## Homo sapiens Relaxin receptor 1 (RXFP1) [Q9HBX9]

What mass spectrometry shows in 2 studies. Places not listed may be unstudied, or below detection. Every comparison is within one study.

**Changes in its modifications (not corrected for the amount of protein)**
S304 phosphorylation (Q9HBX9): human A549 cells | HBSS starvation (1 h) vs fed DMEM | 5.6× higher (n=6)
Y382 phosphorylation (Q9HBX9): human skin-derived mast cells cultured from skin | SCF (30 min) vs untreated | 1.6× lower (n=3)
Y382 phosphorylation (Q9HBX9): human skin-derived mast cells cultured from foreskin tissue | SCF (30 min) vs untreated | 1.6× lower (n=3)